## Rv0634A Uncharacterized protein Rv0634A, Mycobacterium tuberculosis

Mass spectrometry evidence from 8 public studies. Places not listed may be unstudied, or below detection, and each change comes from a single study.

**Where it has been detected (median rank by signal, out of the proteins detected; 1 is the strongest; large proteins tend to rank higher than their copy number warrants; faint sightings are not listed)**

• cultured cells; rank 460 of 2000 (7 studies, 220 to 1000)

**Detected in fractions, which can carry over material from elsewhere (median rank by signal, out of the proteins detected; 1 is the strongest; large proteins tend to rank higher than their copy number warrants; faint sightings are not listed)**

• cultured cells, culture medium; rank 180 of 780 (1 study)

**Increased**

• acid stress pH 4.5 vs pH 6.5, in culture filtrate of Mycobacterium tuberculosis clinical isolate S169 cultures: 2.8× (n=3)

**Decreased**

• acid stress pH 4.5 vs pH 6.5, in cell lysate of Mycobacterium tuberculosis clinical isolate S169 cultures: 1.5× (n=3)